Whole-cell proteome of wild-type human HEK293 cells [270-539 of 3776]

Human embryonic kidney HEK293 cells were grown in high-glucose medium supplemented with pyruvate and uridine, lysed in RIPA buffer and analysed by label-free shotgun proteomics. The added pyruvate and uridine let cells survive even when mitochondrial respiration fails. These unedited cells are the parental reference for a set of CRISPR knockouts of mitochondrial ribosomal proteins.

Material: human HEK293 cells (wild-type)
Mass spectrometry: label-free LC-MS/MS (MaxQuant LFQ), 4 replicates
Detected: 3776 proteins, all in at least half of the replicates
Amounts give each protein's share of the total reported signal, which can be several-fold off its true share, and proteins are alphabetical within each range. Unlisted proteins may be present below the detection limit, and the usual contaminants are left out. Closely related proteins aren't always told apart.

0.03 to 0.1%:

| gene | protein name |
| --- | --- |
| ABCE1 | ATP-binding cassette sub-family E member 1 |
| ACAT1 | Acetyl-CoA acetyltransferase, mitochondrial |
| ACAT2 | Acetyl-CoA acetyltransferase, cytosolic |
| ACIN1 | Apoptotic chromatin condensation inducer in the nucleus |
| ACO2 | Aconitate hydratase, mitochondrial |
| ACTC1/ACTA1/ACTG2/… | Actin, alpha cardiac muscle 1 |
| ADSL | Adenylosuccinate lyase |
| AK2 | Adenylate kinase 2, mitochondrial |
| ALDH7A1 | Alpha-aminoadipic semialdehyde dehydrogenase |
| ANKLE2 | Ankyrin repeat and LEM domain-containing protein 2 |
| ANP32A | Acidic leucine-rich nuclear phosphoprotein 32 family member A |
| ANP32B | Acidic leucine-rich nuclear phosphoprotein 32 family member B |
| ANXA1 | Annexin A1 |
| ANXA5 | Annexin A5 |
| APEX1 | DNA repair nuclease/redox regulator APEX1 |
| API5 | Apoptosis inhibitor 5 |
| APRT | Adenine phosphoribosyltransferase |
| ARF1/ARF3 | ADP-ribosylation factor 1 |
| ARHGDIA | Rho GDP-dissociation inhibitor 1 |
| ATP2A2 | Sarcoplasmic/endoplasmic reticulum calcium ATPase 2 |
| ATP5PO | ATP synthase peripheral stalk subunit OSCP, mitochondrial |
| ATXN10 | Ataxin-10 |
| BCLAF1 | Bcl-2-associated transcription factor 1 |
| BRIX1 | Ribosome biogenesis protein BRX1 homolog |
| BTF3 | Transcription factor BTF3 |
| BUB3 | Mitotic checkpoint protein BUB3 |
| CAD | Multifunctional protein CAD |
| CAP1 | Adenylyl cyclase-associated protein 1 |
| CAPRIN1 | Caprin-1 |
| CCAR2 | Cell cycle and apoptosis regulator protein 2 |
| CDC37 | Hsp90 co-chaperone Cdc37 |
| CDC5L | Cell division cycle 5-like protein |
| CDK1 | Cyclin-dependent kinase 1 |
| CHD4 | Chromodomain-helicase-DNA-binding protein 4 |
| CKAP4 | Cytoskeleton-associated protein 4 |
| CKAP5 | Cytoskeleton-associated protein 5 |
| CLIC1 | Chloride intracellular channel protein 1 |
| CNBP | CCHC-type zinc finger nucleic acid binding protein |
| COPA | Coatomer subunit alpha |
| COPB1 | Coatomer subunit beta |
| COPG1 | Coatomer subunit gamma-1 |
| CPNE3 | Copine-3 |
| CPSF6 | Cleavage and polyadenylation specificity factor subunit 6 |
| CSDE1 | Cold shock domain-containing protein E1 |
| CTPS1 | CTP synthase 1 |
| CTTN | Src substrate cortactin |
| CYB5R3 | NADH-cytochrome b5 reductase 3 |
| DARS1 | Aspartate--tRNA ligase, cytoplasmic |
| DDX1 | ATP-dependent RNA helicase DDX1 |
| DDX18 | ATP-dependent RNA helicase DDX18 |
| DEK | Protein DEK |
| DNAJA1 | DnaJ homolog subfamily A member 1 |
| DNAJC7 | DnaJ homolog subfamily C member 7 |
| DNM1L | Dynamin-1-like protein |
| ECHS1 | Enoyl-CoA hydratase, mitochondrial |
| ECPAS | Proteasome adapter and scaffold protein ECM29 |
| EEF1B2 | Elongation factor 1-beta |
| EIF2S1 | Eukaryotic translation initiation factor 2 subunit 1 |
| EIF3B | Eukaryotic translation initiation factor 3 subunit B |
| EIF3D | Eukaryotic translation initiation factor 3 subunit D |
| EIF3F | Eukaryotic translation initiation factor 3 subunit F |
| EIF3G | Eukaryotic translation initiation factor 3 subunit G |
| EIF3I | Eukaryotic translation initiation factor 3 subunit I |
| EIF3L | Eukaryotic translation initiation factor 3 subunit L |
| EIF3M | Eukaryotic translation initiation factor 3 subunit M |
| EIF4A3 | Eukaryotic initiation factor 4A-III |
| EIF4B | Eukaryotic translation initiation factor 4B |
| EIF4G2 | Eukaryotic translation initiation factor 4 gamma 2 |
| EIF4H | Eukaryotic translation initiation factor 4H |
| EIF6 | Eukaryotic translation initiation factor 6 |
| ELAVL1 | ELAV-like protein 1 |
| EPPK1 | Epiplakin |
| ESD | S-formylglutathione hydrolase |
| ESYT1 | Extended synaptotagmin-1 |
| ETFA | Electron transfer flavoprotein subunit alpha, mitochondrial |
| EZR | Ezrin |
| FBL | rRNA 2'-O-methyltransferase fibrillarin |
| FEN1 | Flap endonuclease 1 |
| FLNB | Filamin-B |
| FUBP1 | Far upstream element-binding protein 1 |
| FUBP3 | Far upstream element-binding protein 3 |
| GART | Trifunctional purine biosynthetic protein adenosine-3 |
| GDI2 | Rab GDP dissociation inhibitor beta |
| GLO1 | Lactoylglutathione lyase |
| GLUD1/GLUD2 | Glutamate dehydrogenase 1, mitochondrial |
| GMPS | GMP synthase [glutamine-hydrolyzing] |
| GRPEL1 | GrpE protein homolog 1, mitochondrial |
| GSPT1 | Eukaryotic peptide chain release factor GTP-binding subunit ERF3A |
| GTF2I | General transcription factor II-I |
| H2AC14/H2AC12/H2AC11 | Histone H2A type 1-J |
| HADH | Hydroxyacyl-coenzyme A dehydrogenase, mitochondrial |
| HADHA | Trifunctional enzyme subunit alpha, mitochondrial |
| HCFC1 | Host cell factor 1 |
| HDLBP | Vigilin |
| HMGCS1 | Hydroxymethylglutaryl-CoA synthase, cytoplasmic |
| HNRNPA0 | Heterogeneous nuclear ribonucleoprotein A0 |
| HNRNPH3 | Heterogeneous nuclear ribonucleoprotein H3 |
| HNRNPUL1 | Heterogeneous nuclear ribonucleoprotein U-like protein 1 |
| HNRNPUL2 | Heterogeneous nuclear ribonucleoprotein U-like protein 2 |
| HPRT1 | Hypoxanthine-guanine phosphoribosyltransferase |
| HSD17B10 | 3-hydroxyacyl-CoA dehydrogenase type-2 |
| HSD17B4 | Peroxisomal multifunctional enzyme type 2 |
| HSP90AB2P | Putative heat shock protein HSP 90-beta 2 |
| HSPH1 | Heat shock protein 105 kDa |
| HUWE1 | E3 ubiquitin-protein ligase HUWE1 |
| IARS1 | Isoleucine--tRNA ligase, cytoplasmic |
| IGF2BP1 | Insulin-like growth factor 2 mRNA-binding protein 1 |
| IMMT | MICOS complex subunit MIC60 |
| IPO5 | Importin-5 |
| IPO7 | Importin-7 |
| IQGAP1 | Ras GTPase-activating-like protein IQGAP1 |
| KHDRBS1 | KH domain-containing, RNA-binding, signal transduction-associated protein 1 |
| KIF5B | Kinesin-1 heavy chain |
| KTN1 | Kinectin |
| LAP3 | Cytosol aminopeptidase |
| LARS1 | Leucine--tRNA ligase, cytoplasmic |
| LETM1 | Mitochondrial proton/calcium exchanger protein |
| LMNB2 | Lamin-B2 |
| LTA4H | Leukotriene A-4 hydrolase |
| LUC7L2 | Putative RNA-binding protein Luc7-like 2 |
| MAP4 | Microtubule-associated protein 4 |
| MAPRE1 | Microtubule-associated protein RP/EB family member 1 |
| MARS1 | Methionine--tRNA ligase, cytoplasmic |
| MCM2 | DNA replication licensing factor MCM2 |
| MCM3 | DNA replication licensing factor MCM3 |
| MCM4 | DNA replication licensing factor MCM4 |
| MCM5 | DNA replication licensing factor MCM5 |
| MCM6 | DNA replication licensing factor MCM6 |
| MDH1 | Malate dehydrogenase, cytoplasmic |
| MIF | Macrophage migration inhibitory factor |
| MKI67 | Proliferation marker protein Ki-67 |
| MYBBP1A | Myb-binding protein 1A |
| MYH10 | Myosin-10 |
| MYL6 | Myosin light polypeptide 6 |
| NAA15 | N-alpha-acetyltransferase 15, NatA auxiliary subunit |
| NACA | Nascent polypeptide-associated complex subunit alpha |
| NAP1L4 | Nucleosome assembly protein 1-like 4 |
| NAT10 | RNA cytidine acetyltransferase |
| NOP2 | 28S rRNA (cytosine(4447)-C(5))-methyltransferase |
| NOP56 | Nucleolar protein 56 |
| NOP58 | Nucleolar protein 58 |
| NPEPPS | Puromycin-sensitive aminopeptidase |
| NSUN2 | RNA cytosine C(5)-methyltransferase NSUN2 |
| NUDC | Nuclear migration protein nudC |
| NUP155 | Nuclear pore complex protein Nup155 |
| NYNRIN | Protein NYNRIN |
| OAT | Ornithine aminotransferase, mitochondrial |
| PABPC4 | Polyadenylate-binding protein 4 |
| PARK7 | Parkinson disease protein 7 |
| PCMT1 | Protein-L-isoaspartate(D-aspartate) O-methyltransferase |
| PDCD11 | Protein RRP5 homolog |
| PDCD6IP | Programmed cell death 6-interacting protein |
| PDLIM1 | PDZ and LIM domain protein 1 |
| PEBP1 | Phosphatidylethanolamine-binding protein 1 |
| PGD | 6-phosphogluconate dehydrogenase, decarboxylating |
| PHPT1 | 14 kDa phosphohistidine phosphatase |
| PLEC | Plectin |
| PMPCA | Mitochondrial-processing peptidase subunit alpha |
| PPIB | Peptidyl-prolyl cis-trans isomerase B |
| PPP1CA | Serine/threonine-protein phosphatase PP1-alpha catalytic subunit |
| PRMT1 | Protein arginine N-methyltransferase 1 |
| PSMA1 | Proteasome subunit alpha type-1 |
| PSMA2 | Proteasome subunit alpha type-2 |
| PSMA4 | Proteasome subunit alpha type-4 |
| PSMA6 | Proteasome subunit alpha type-6 |
| PSMA7 | Proteasome subunit alpha type-7 |
| PSMB1 | Proteasome subunit beta type-1 |
| PSMC2 | 26S proteasome regulatory subunit 7 |
| PSMC3 | 26S proteasome regulatory subunit 6A |
| PSMC4 | 26S proteasome regulatory subunit 6B |
| PSMC5 | 26S proteasome regulatory subunit 8 |
| PSMC6 | 26S proteasome regulatory subunit 10B |
| PSMD1 | 26S proteasome non-ATPase regulatory subunit 1 |
| PSMD11 | 26S proteasome non-ATPase regulatory subunit 11 |
| PSMD2 | 26S proteasome non-ATPase regulatory subunit 2 |
| PSMD3 | 26S proteasome non-ATPase regulatory subunit 3 |
| PSPC1 | Paraspeckle component 1 |
| PTGES3 | Prostaglandin E synthase 3 |
| PTMA | Prothymosin alpha |
| PUF60 | Poly(U)-binding-splicing factor PUF60 |
| QARS1 | Glutamine--tRNA ligase |
| RAB7A | Ras-related protein Rab-7a |
| RAD23B | UV excision repair protein RAD23 homolog B |
| RANBP2 | E3 SUMO-protein ligase RanBP2 |
| RANGAP1 | Ran GTPase-activating protein 1 |
| RARS1 | Arginine--tRNA ligase, cytoplasmic |
| RBBP7 | Histone-binding protein RBBP7 |
| RBM14 | RNA-binding protein 14 |
| RBM3 | RNA-binding protein 3 |
| RCC2 | Protein RCC2 |
| RNH1 | Ribonuclease inhibitor |
| RPL14 | Large ribosomal subunit protein eL14 |
| RPL18A | Large ribosomal subunit protein eL20 |
| RPL19 | Large ribosomal subunit protein eL19 |
| RPL21 | Large ribosomal subunit protein eL21 |
| RPL22 | Large ribosomal subunit protein eL22 |
| RPL27A | Large ribosomal subunit protein uL15 |
| RPL29 | Large ribosomal subunit protein eL29 |
| RPL31 | Large ribosomal subunit protein eL31 |
| RPL34 | Large ribosomal subunit protein eL34 |
| RPL35 | Large ribosomal subunit protein uL29 |
| RPL36 | Large ribosomal subunit protein eL36 |
| RPL36A | Large ribosomal subunit protein eL42 |
| RPL38 | Large ribosomal subunit protein eL38 |
| RPN2 | Dolichyl-diphosphooligosaccharide--protein glycosyltransferase subunit 2 |
| RPS10 | Small ribosomal subunit protein eS10 |
| RPS15 | Small ribosomal subunit protein uS19 |
| RPS19 | Small ribosomal subunit protein eS19 |
| RPS21 | Small ribosomal subunit protein eS21 |
| RPS23 | Small ribosomal subunit protein uS12 |
| RPS24 | Small ribosomal subunit protein eS24 |
| RPS25 | Small ribosomal subunit protein eS25 |
| RPS28 | Small ribosomal subunit protein eS28 |
| RRM1 | Ribonucleoside-diphosphate reductase large subunit |
| RTCB | RNA-splicing ligase RtcB homolog |
| RUVBL2 | RuvB-like 2 |
| SAE1 | SUMO-activating enzyme subunit 1 |
| SAFB | Scaffold attachment factor B1 |
| SARNP | SAP domain-containing ribonucleoprotein |
| SDHA | Succinate dehydrogenase [ubiquinone] flavoprotein subunit, mitochondrial |
| SEPTIN2 | Septin-2 |
| SF3A1 | Splicing factor 3A subunit 1 |
| SF3A3 | Splicing factor 3A subunit 3 |
| SF3B2 | Splicing factor 3B subunit 2 |
| SF3B3 | Splicing factor 3B subunit 3 |
| SFXN1 | Sideroflexin-1 |
| SLC25A3 | Solute carrier family 25 member 3 |
| SLC3A2 | Amino acid transporter heavy chain SLC3A2 |
| SMARCA5 | SWI/SNF-related matrix-associated actin-dependent regulator of chromatin subfamily A member 5 |
| SMC1A | Structural maintenance of chromosomes protein 1A |
| SMC2 | Structural maintenance of chromosomes protein 2 |
| SMC3 | Structural maintenance of chromosomes protein 3 |
| SMS | Spermine synthase |
| SND1 | Staphylococcal nuclease domain-containing protein 1 |
| SNRNP70 | U1 small nuclear ribonucleoprotein 70 kDa |
| SNRPD1 | Small nuclear ribonucleoprotein Sm D1 |
| SNRPD2 | Small nuclear ribonucleoprotein Sm D2 |
| SNRPD3 | Small nuclear ribonucleoprotein Sm D3 |
| SNRPN/SNRPB | Small nuclear ribonucleoprotein-associated protein N |
| SNU13 | NHP2-like protein 1 |
| SPTAN1 | Spectrin alpha chain, non-erythrocytic 1 |
| SPTBN1 | Spectrin beta chain, non-erythrocytic 1 |
| SRRM2 | Serine/arginine repetitive matrix protein 2 |
| SRSF7 | Serine/arginine-rich splicing factor 7 |
| SRSF9 | Serine/arginine-rich splicing factor 9 |
| SSB | Lupus La protein |
| SSBP1 | Single-stranded DNA-binding protein, mitochondrial |
| SSRP1 | FACT complex subunit SSRP1 |
| ST13/ST13P5/ST13P4 | Hsc70-interacting protein |
| STMN1 | Stathmin |
| STRAP | Serine-threonine kinase receptor-associated protein |
| SUPT16H | FACT complex subunit SPT16 |
| TALDO1 | Transaldolase |
| TARDBP | TAR DNA-binding protein 43 |
| TCOF1 | Treacle protein |
| TNPO1 | Transportin-1 |
| TOP2A | DNA topoisomerase 2-alpha |
| TPT1 | Translationally-controlled tumor protein |
| TRA2B | Transformer-2 protein homolog beta |
| TXNDC5 | Thioredoxin domain-containing protein 5 |
| UBA2 | SUMO-activating enzyme subunit 2 |
| UBAP2L | Ubiquitin-associated protein 2-like |
| UPF1 | Regulator of nonsense transcripts 1 |
| UQCRC1 | Cytochrome b-c1 complex subunit 1, mitochondrial |
| UQCRC2 | Cytochrome b-c1 complex subunit 2, mitochondrial |
| USP7 | Ubiquitin carboxyl-terminal hydrolase 7 |
| XPO1 | Exportin-1 |
| YBX1 | Y-box-binding protein 1 |
| YWHAG | 14-3-3 protein gamma |
| YWHAQ | 14-3-3 protein theta |